# Oxidized phospholipids in human MDA-MB-231 breast cancer cells after 24 h of 1 µM RSL3

Human MDA-MB-231 breast cancer cells were treated for 24 hours with RSL3, an inhibitor of the lipid-hydroperoxide-reducing enzyme GPX4, or with DMSO. Inhibiting GPX4 allows oxidation of polyunsaturated phospholipids and can lead to ferroptosis. A targeted panel covered PE, PC and PI species with oxidized 20:4 or 22:4 chains.

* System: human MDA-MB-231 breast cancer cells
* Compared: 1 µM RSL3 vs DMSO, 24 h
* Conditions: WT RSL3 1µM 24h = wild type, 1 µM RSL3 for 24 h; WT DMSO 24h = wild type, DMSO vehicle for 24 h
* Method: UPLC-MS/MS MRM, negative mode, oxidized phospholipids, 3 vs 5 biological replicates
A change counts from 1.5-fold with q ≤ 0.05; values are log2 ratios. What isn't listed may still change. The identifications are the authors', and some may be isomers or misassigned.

Of 24 compounds compared, 3 were higher and 1 lower in “WT RSL3 1µM 24h” than in “WT DMSO 24h”.

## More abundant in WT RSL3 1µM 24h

| metabolite | log2 ratio | replicates agreeing | q |
| --- | --- | --- | --- |
| PE 16:0/22:4;O3 (tentative) | +1.4 | 3/3 | 0.02 |
| PE 18:1/20:4;O3 | +1.1 | 3/3 | 0.03 |
| PE 18:0/20:4;O3 | +0.9 | 3/3 | 0.03 |

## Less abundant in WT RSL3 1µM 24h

| metabolite | log2 ratio | replicates agreeing | q |
| --- | --- | --- | --- |
| PE 18:0/22:4;O | -1.5 | 3/3 | 0.0005 |

After a full day three triply oxygenated PE species remain modestly elevated, while a singly oxygenated adrenoyl-PE fell. At this late time ferroptotic death may have removed the most affected cells, so the surviving population may differ from the starting one.